# GASA10 (Gibberellin-regulated protein 10) in Arabidopsis thaliana

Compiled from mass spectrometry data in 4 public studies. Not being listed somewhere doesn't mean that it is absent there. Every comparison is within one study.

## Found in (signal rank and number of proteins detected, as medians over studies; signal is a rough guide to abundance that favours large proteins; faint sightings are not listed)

* mature pollen; no. 240 of 3700 (1 study)
* dry seed; no. 420 of 2800 (1 study)
* seed; no. 2000 of 7800 (1 study)

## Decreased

* seeds of Arabidopsis thaliana accession Cvi-0; imbibed (48 h) vs after-ripened seeds, monosomal fraction: quantified only in Cvi AR mono (n=3)